== Homo sapiens STRIP1 (Striatin-interacting protein 1) (entries 1 to 239 of 478) ==

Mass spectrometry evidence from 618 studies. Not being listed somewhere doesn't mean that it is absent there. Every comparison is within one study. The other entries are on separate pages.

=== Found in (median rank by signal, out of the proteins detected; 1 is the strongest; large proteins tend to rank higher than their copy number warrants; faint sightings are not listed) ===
* EBC-1 cells; no. 1000 of 7100 (1 study)
* HPAC cells; no. 1100 of 6100 (1 study)
* NCI-H1568 cells; no. 1300 of 7200 (1 study)
* aortic smooth muscle cells; no. 1400 of 5300 (1 study)
* iPSC-derived neurons; no. 1700 of 6900 (5 studies, 1300 to 3800)
* NCI-H292 cells; no. 1600 of 6000 (1 study)
* iPSC-derived midbrain progenitor cells; no. 1700 of 6700 (1 study)
* organotypic epidermis; no. 1800 of 6700 (1 study)
* brain organoids (Homo sapiens with Oropouche virus); no. 1600 of 5200 (1 study)
* D283 Med cells; no. 2200 of 9600 (1 study)
* TIG-3 cells; no. 1900 of 6700 (1 study)
* SaOS-2 cells; no. 1700 of 5400 (2 studies)
* NCI-H660 cells; no. 2300 of 9500 (1 study)
* fibroblasts (Homo sapiens with Human betaherpesvirus 5); no. 2000 of 6900 (1 study)
* giant cell tumor of bone cells; no. 2000 of 7000 (1 study)
* iPSC-derived neural cells; no. 2200 of 8300 (1 study)
* osteoblasts; no. 2000 of 7100 (1 study)
* K029A cells; no. 2000 of 6600 (1 study)
* MRC-5 cells (Homo sapiens with Simian adenovirus Y25 with Severe acute respiratory syndrome coronavirus 2); no. 1900 of 5900 (1 study)
* MRC-5 cells; no. 1900 of 5900 (1 study)
* CD4+CCR6+ T cells; no. 1800 of 5000 (1 study)
* osteosarcoma cells; no. 2100 of 7100 (1 study)
* skin organoid epidermis; no. 2100 of 7100 (1 study)
* prefrontal cortex; no. 2400 of 8500 (1 study)
* T cells; no. 1900 of 5300 (2 studies, 1600 to 2200)
* LM2 cells; no. 2300 of 7400 (1 study)
* MEG-01 cells; no. 2300 of 7300 (2 studies, 1200 to 3400)
* pancreatic islets; no. 2200 of 6900 (1 study)
* CA1 region of hippocampus; no. 2000 of 5300 (1 study)
* MAST109 cells; no. 2500 of 8700 (1 study)
* cancer-associated fibroblasts; no. 2300 of 6700 (2 studies, 1900 to 2600)
* endothelial colony forming cells; no. 2500 of 8300 (1 study)
* iPSC-derived cortical neurons; no. 2100 of 5500 (2 studies, 1400 to 2700)
* Mast97 cells; no. 2600 of 8700 (1 study)
* iPSC-derived neuronal cells; no. 2400 of 7600 (1 study)
* urothelial cells; no. 2400 of 7500 (1 study)
* induced neurons; no. 2500 of 7600 (3 studies, 1800 to 2900)
* dermal fibroblasts; no. 2200 of 5800 (7 studies, 1500 to 3900)
* HEK293T cells (Homo sapiens with Severe acute respiratory syndrome coronavirus 2); no. 2000 of 5200 (1 study)
* exocrine pancreas; no. 2100 of 5800 (2 studies, 2100 to 2200)
* AML blasts; no. 2200 of 5800 (2 studies, 1300 to 3000)
* iPSC-derived cardiomyocytes; no. 2300 of 6400 (4 studies, 1900 to 3400)
* embryoid bodies; no. 2400 of 7200 (1 study)
* VL-17A cells; no. 2200 of 6100 (1 study)
* fibroblasts (Homo sapiens with Murine respirovirus); no. 2500 of 7300 (1 study)
* MDA-MB-231-LM2 cells; no. 2200 of 5600 (1 study)
* THP-1 macrophages (Homo sapiens with Vaccinia virus); no. 2500 of 7200 (1 study)
* urothelial cells (Homo sapiens with BK polyomavirus); no. 2500 of 7500 (1 study)
* KCNR cells; no. 2700 of 8700 (1 study)
* colon cancer cells; no. 2300 of 6100 (1 study)
* fibroblasts (Homo sapiens with human cytomegalovirus); no. 2400 of 6600 (1 study)
* hTERT RPE-1 cells; no. 2500 of 7100 (3 studies, 2500 to 3500)
* HFFF-TERT fibroblasts (Homo sapiens with Human betaherpesvirus 5); no. 2500 of 7000 (2 studies, 2300 to 2700)
* tumor; no. 2300 of 6200 (1 study)
* blood outgrowth endothelial cells; no. 2700 of 8300 (1 study)
* fibroblasts; no. 2500 of 6800 (5 studies, 1800 to 3800)
* iPSC-derived astrocytes; no. 2500 of 6900 (3 studies, 2200 to 4000)
* cortical organoids; no. 2100 of 4900 (4 studies, 1700 to 2700)
* OCI-Ly1 cells; no. 2700 of 7900 (1 study)
* COR-L24 cells; no. 2800 of 8500 (1 study)
* bone marrow mesenchymal stem cells; no. 2300 of 5500 (2 studies, 2000 to 2500)
* A2780 cells; no. 2700 of 7600 (2 studies, 2500 to 2900)
* liver metastasis; no. 2600 of 7000 (1 study)
* A673 cells; no. 2400 of 5900 (2 studies, 2100 to 2700)
* iPSC-derived endothelial cells; no. 2500 of 6700 (1 study)
* blood neutrophils; no. 2000 of 4000 (7 studies, 1400 to 2400)
* neural stem cells; no. 2900 of 8400 (2 studies)
* Huh7 cells (Homo sapiens with MERS coronavirus); no. 2600 of 6900 (1 study)
* midbrain organoids; no. 2500 of 6300 (1 study)
* intestinal epithelial cell monolayers; no. 2300 of 5500 (1 study)
* peripheral blood mononuclear cells; no. 2400 of 6100 (4 studies, 1000 to 4300)
* SNU-387 cells; no. 2500 of 6300 (2 studies, 1500 to 3500)
* liver endothelial cells; no. 2900 of 8400 (1 study)
* foreskin fibroblasts; no. 2700 of 7200 (1 study)
* MDA-MB-468 cells; no. 2500 of 6200 (4 studies, 1900 to 3300)
* KBM-7 cells; no. 2800 of 7500 (1 study)
* cultured breast cell line; no. 2600 of 6900 (1 study)
* induced pluripotent stem cells; no. 2800 of 7800 (13 studies, middle half 2400 to 3000)
* medulloblastoma tumor; no. 2900 of 8300 (1 study)
* renal proximal tubular epithelial cells (Homo sapiens with BK polyomavirus); no. 2800 of 7500 (1 study)
* Ewing sarcoma xenograft tumors (Homo sapiens with Mus musculus); no. 2400 of 5600 (1 study)
* dentate gyrus; no. 2200 of 4900 (1 study)
* temporal cortex; no. 2200 of 4800 (2 studies, 2000 to 2400)
* skin; no. 2100 of 4100 (4 studies, 1400 to 2900)
* synovial membrane; no. 2700 of 7000 (1 study)
* entorhinal cortex; no. 2200 of 4800 (1 study)
* lentoid bodies; no. 3000 of 8700 (1 study)
* GP2d cells; no. 2600 of 6200 (1 study)
* trophectoderm-like cells; no. 3000 of 8600 (1 study)
* mesenchymal stem cells; no. 2700 of 6900 (2 studies, 2200 to 3200)
* head and neck squamous cell carcinoma tumor; no. 3100 of 9200 (1 study)
* kidney organoids; no. 2000 of 3800 (2 studies, 1400 to 2700)
* A549 cells (Homo sapiens with Simian adenovirus Y25 with Severe acute respiratory syndrome coronavirus 2); no. 2600 of 6400 (1 study)
* intestinal organoid monolayers (Homo sapiens with microbial community); no. 2600 of 6300 (1 study)
* cardiac endothelial cells; no. 3000 of 8400 (1 study)
* renal proximal tubular epithelial cells; no. 2900 of 7500 (1 study)
* LNCaP cells; no. 2700 of 6600 (3 studies, 2300 to 3000)
* MNT-1 cells; no. 2500 of 5800 (2 studies, 1700 to 3400)
* LPS141 cells; no. 2700 of 6600 (1 study)
* A549 cells (Homo sapiens with Influenza A virus); no. 3100 of 8600 (3 studies, 2900 to 6200)
* embryonic stem cells; no. 2900 of 7200 (5 studies, 2300 to 3600)
* OVCAR-8 cells; no. 2700 of 6600 (1 study)
* perirhinal cortex; no. 2400 of 4900 (1 study)
* platelets; no. 2100 of 3800 (2 studies, 1600 to 2600)
* lung endothelial cells; no. 3100 of 8500 (1 study)
* aortic endothelial cells; no. 3200 of 8600 (1 study)
* dermal microvascular endothelial cells; no. 2800 of 6700 (2 studies, 2700 to 2800)
* brain endothelial cells; no. 3200 of 8500 (1 study)
* NALM-6 cells; no. 3100 of 8100 (1 study)
* U2OS cells; no. 2900 of 7000 (10 studies, middle half 2700 to 3200)
* iPSC-derived macrophages; no. 2500 of 5300 (3 studies, 1900 to 2600)
* 1BR3-hTERT cells; no. 2900 of 7400 (1 study)
* SH-SY5Y cells; no. 3000 of 7500 (11 studies, middle half 2700 to 3000)
* lung; no. 3200 of 8800 (3 studies, 2500 to 4400)
* esophagus; no. 2700 of 5900 (2 studies, 2400 to 2900)
* medulloblastoma; no. 3000 of 7700 (2 studies, 2900 to 3200)
* BT-20 cells; no. 2700 of 6000 (2 studies)
* T47D cells; no. 2600 of 5600 (5 studies, 2100 to 3200)
* kidney endothelial cells; no. 3200 of 8500 (1 study)
* CD4+ T cells; no. 3100 of 7700 (2 studies, 2500 to 3600)
* frontal cortex; no. 2500 of 5300 (2 studies, 2400 to 2700)
* SK-BR-3 cells; no. 2600 of 5700 (2 studies, 2000 to 3200)
* proximal tubular epithelial cells; no. 2800 of 6400 (1 study)
* lymphoma cell lines; no. 3400 of 9100 (1 study)
* HUVEC; no. 3000 of 7500 (4 studies, 2800 to 3500)
* HFFF-TERT fibroblasts (Homo sapiens with human cytomegalovirus); no. 2700 of 5800 (1 study)
* CD8+ CAR-T cells; no. 2800 of 6400 (1 study)
* hepatocytes; no. 2500 of 5100 (1 study)
* coronary artery endothelial cells; no. 2400 of 4800 (1 study)
* kidney tubular epithelial cells; no. 3400 of 9200 (1 study)
* WM239A cells; no. 3000 of 7200 (1 study)
* LS1034 cells; no. 3100 of 7900 (1 study)
* MelJuSo cells; no. 2900 of 6700 (1 study)
* thoracic aorta; no. 2900 of 6800 (1 study)
* placenta barrier model; no. 3000 of 7000 (1 study)
* BJ-5ta cells; no. 2900 of 6400 (1 study)
* LX-2 cells; no. 3100 of 7300 (2 studies, 1300 to 4800)
* ARPE-19 cells; no. 3300 of 8300 (1 study)
* cerebral organoids; no. 3000 of 6800 (5 studies, 1700 to 3200)
* skin fibroblasts; no. 3000 of 6700 (2 studies, 2400 to 3500)
* cerebellum; no. 2200 of 3700 (1 study)
* naive T cells; no. 2700 of 5400 (1 study)
* prostate cancer cells; no. 3500 of 9600 (1 study)
* BT-549 cells; no. 3000 of 7000 (3 studies, 2300 to 4000)
* low-grade serous ovarian cancer cells; no. 2100 of 3400 (1 study)
* SW1990 cells; no. 3000 of 7000 (1 study)
* PC-3 cells; no. 3100 of 7200 (6 studies, 1300 to 4200)
* pluripotent stem cells; no. 2700 of 5600 (1 study)
* glioblastoma cells; no. 3000 of 6800 (4 studies, 2400 to 3300)
* JJN-3 cells; no. 3300 of 8400 (1 study)
* SKOV3-IP1 cells; no. 2900 of 6300 (1 study)
* DKFZ-BT40 cells; no. 2700 of 5600 (1 study)
* HEK293 Flp-In cells; no. 3400 of 8400 (1 study)
* 143B cells; no. 2500 of 4500 (1 study)
* peripheral blood AML blasts; no. 2700 of 5500 (1 study)
* H1299 cells; no. 3200 of 7500 (2 studies, 2600 to 3800)
* hippocampus; no. 2500 of 4800 (3 studies, 2000 to 2900)
* bladder cancer cell lines; no. 2600 of 4900 (1 study)
* NB1 cells; no. 3400 of 8300 (2 studies, 2600 to 4100)
* keratinocytes; no. 2300 of 3800 (1 study)
* DAOY cells; no. 2900 of 5900 (2 studies, 2300 to 3400)
* peripheral blood leukocytes; no. 2400 of 4100 (1 study)
* cancer cell lines; no. 3100 of 6900 (2 studies, 2800 to 3400)
* BT-474 cells; no. 2800 of 5800 (4 studies, 2200 to 3800)
* epidermis of skin equivalent; no. 2300 of 3700 (1 study)
* iPSC-derived microglia; no. 3100 of 6700 (2 studies, 2800 to 3300)
* hepatic stellate cells; no. 3000 of 6400 (1 study)
* DKFZ-BT66 cells; no. 2800 of 5700 (1 study)
* iPSC-derived dopaminergic neurons; no. 3500 of 8800 (1 study)
* 22Rv1 cells; no. 3000 of 6300 (4 studies, 1700 to 4800)
* Flp-In 293 cells; no. 3300 of 7700 (1 study)
* stem cell-derived cerebral organoids; no. 2800 of 5600 (1 study)
* Huh7 cells (Homo sapiens with SARS coronavirus); no. 3000 of 6500 (1 study)
* HFFF2 cells; no. 3100 of 6700 (1 study)
* testis; no. 2900 of 5700 (1 study)
* THP-1 macrophages; no. 2800 of 5500 (4 studies, 2500 to 3700)
* MCF7 and T47D cells; no. 3300 of 7400 (1 study)
* neural progenitor cells; no. 3200 of 7300 (3 studies, 3200 to 3400)
* SK-OV-3 cells; no. 2600 of 4800 (1 study)
* DU145 cells; no. 3000 of 6200 (2 studies, 2800 to 3200)
* AC16 cells; no. 3100 of 6500 (2 studies, 2700 to 3500)
* memory T cells; no. 2800 of 5500 (1 study)
* HLE-B3 cells; no. 2600 of 4600 (1 study)
* pancreas; no. 3000 of 6200 (3 studies, 2100 to 3100)
* MDA-MB-231 cells; no. 3100 of 6300 (14 studies, middle half 2900 to 3500)
* SW1463 cells; no. 3600 of 8600 (1 study)
* colorectal tumor; no. 3500 of 8000 (2 studies, 3000 to 3900)
* NCI-H929 cells; no. 3600 of 8500 (1 study)
* HepG2 cells; no. 3300 of 7200 (15 studies, middle half 2800 to 3600)
* MCF-7 cells; no. 3200 of 6900 (15 studies, middle half 2800 to 3400)
* carotid atherosclerotic plaque; no. 2600 of 4400 (1 study)
* MIA PaCa-2 cells; no. 3200 of 6800 (5 studies, 1900 to 4800)
* glioma stem cells; no. 3600 of 8500 (2 studies, 3100 to 4100)
* breast tumor; no. 2700 of 4900 (3 studies, 2500 to 2700)
* HUVEC-CS cells; no. 3000 of 5900 (1 study)
* Jurkat cells; no. 3400 of 7600 (6 studies, 2900 to 5500)
* HEK293T cells; no. 3100 of 6300 (29 studies, middle half 2600 to 3600)
* colorectal cancer organoids; no. 3100 of 6300 (2 studies, 2700 to 3600)
* KM12 cells; no. 2900 of 5500 (2 studies, 2800 to 3100)
* Merkel cell carcinoma xenograft tumor (Homo sapiens with Mus musculus); no. 4100 of 11000 (1 study)
* low-grade serous ovarian carcinoma cell lines; no. 2900 of 5500 (1 study)
* BE(2)-C cells; no. 3400 of 7400 (1 study)
* HT-1080 cells; no. 3700 of 8500 (2 studies, 3200 to 4100)
* astrocytes; no. 3000 of 5600 (1 study)
* MKL-1 cells (Homo sapiens with Merkel cell polyomavirus); no. 2500 of 3900 (1 study)
* MOLT-4 cells; no. 3000 of 5600 (2 studies, 2900 to 3100)
* DLD-1 cells; no. 3800 of 8900 (3 studies, 3000 to 4200)
* cardiac microtissue; no. 2300 of 3300 (1 study)
* 1321N1 cells; no. 4200 of 11000 (1 study)
* SK-MEL-2 cells; no. 3300 of 6600 (1 study)
* bone marrow mesenchymal stromal cells; no. 2800 of 4800 (2 studies, 2400 to 3200)
* cerebral cortex; no. 3000 of 5600 (3 studies, 2800 to 3300)
* monocyte-derived macrophages; no. 3100 of 5800 (4 studies, 1400 to 4000)
* sperm; no. 3300 of 6800 (2 studies, 2800 to 3900)
* A-498 cells; no. 3500 of 7400 (1 study)
* TT cells; no. 3600 of 8100 (1 study)
* neutrophils; no. 2900 of 5000 (1 study)
* K562 cells; no. 3400 of 6900 (16 studies, middle half 2700 to 4200)
* SiHa cells (Homo sapiens with Human papillomavirus type 16); no. 2600 of 3900 (1 study)
* LP-1 cells; no. 3700 of 8100 (1 study)
* bronchoalveolar lavage fluid; no. 2800 of 4600 (1 study)
* iPSC-derived cardiac cells; no. 3400 of 6800 (1 study)
* HEK293 cells; no. 3500 of 7200 (25 studies, middle half 3000 to 3700)
* substantia nigra; no. 2900 of 5000 (2 studies, 2600 to 3200)
* neurons; no. 3100 of 5800 (1 study)
* exocrine pancreas parenchyma; no. 3100 of 5900 (1 study)
* HaCaT cells (Homo sapiens with Human alphaherpesvirus 1); no. 3300 of 6600 (1 study)
* LGG275 astrocytoma cells; no. 3000 of 5300 (1 study)
* patient-derived tumoroids; no. 3300 of 6600 (1 study)
* Calu-3 cells (Homo sapiens with Severe acute respiratory syndrome coronavirus 2); no. 3500 of 7400 (3 studies, 3400 to 4200)
* Hs 578T cells; no. 3100 of 5600 (2 studies, 2600 to 3600)
* double-positive cells; no. 3100 of 5800 (1 study)
* H460 cells; no. 3300 of 6500 (1 study)
* skin tumor; no. 3300 of 6500 (1 study)
* valve interstitial cells; no. 3600 of 7600 (1 study)
* acute myeloid leukemia cells; no. 2700 of 4300 (1 study)
* pancreatic neuroendocrine neoplasm; no. 3500 of 7000 (1 study)
* A375 cells; no. 3300 of 6200 (7 studies, 2700 to 5100)
* synovial fibroblasts; no. 3200 of 6000 (1 study)